## Proteasome subunit alpha type (PSMA5) in Gallus gallus

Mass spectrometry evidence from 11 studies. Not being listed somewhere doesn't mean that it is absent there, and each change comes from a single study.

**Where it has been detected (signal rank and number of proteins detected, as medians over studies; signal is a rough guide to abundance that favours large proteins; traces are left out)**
midbrain [no. 320 of 5800 (1 study)]
brain [no. 340 of 6300 (1 study)]
DT40 cells [no. 330 of 5100 (2 studies, 200 to 460)]
skeletal muscle [no. 250 of 1000 (1 study)]
chondrogenic micromass culture [no. 630 of 5900 (1 study)]
breast muscle [no. 350 of 1300 (1 study)]
blood plasma [no. 310 of 660 (1 study)]
bursa of Fabricius (Gallus gallus with Reticuloendotheliosis virus) [no. 980 of 5600 (1 study)]
liver [no. 850 of 3300 (2 studies, 340 to 1400)]

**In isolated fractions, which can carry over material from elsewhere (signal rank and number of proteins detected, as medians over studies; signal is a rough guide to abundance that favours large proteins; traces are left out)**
pectoralis major muscle, sarcoplasmic reticulum [no. 370 of 1700 (1 study)]